== Danio rerio tjp2b (tight junction protein 2b (zona occludens 2)) ==

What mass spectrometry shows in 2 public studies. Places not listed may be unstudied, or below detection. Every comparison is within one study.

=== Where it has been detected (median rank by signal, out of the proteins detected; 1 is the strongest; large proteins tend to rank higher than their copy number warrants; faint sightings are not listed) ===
• ventricle; rank 2200 of 5000 (1 study)
• atrium; rank 2400 of 5300 (1 study)
• liver; rank 2500 of 5200 (1 study)